**cebpz CCAAT/enhancer-binding protein zeta, Danio rerio**

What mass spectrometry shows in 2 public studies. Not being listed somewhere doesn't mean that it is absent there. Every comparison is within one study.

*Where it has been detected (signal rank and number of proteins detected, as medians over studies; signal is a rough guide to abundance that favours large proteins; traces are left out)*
- PAC2 cells | rank 3100 of 6400 (1 study)
- liver | rank 3600 of 5200 (1 study)

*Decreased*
- zebrafish PAC2 embryonic cell line cultured cells | day 28 (late stationary phase) vs day 4 (early exponential phase) | 1.6x (n=3)
- zebrafish PAC2 embryonic cell line cultured cells | day 18 (early stationary phase) vs day 7 (mid-exponential phase) | 1.8x (n=3)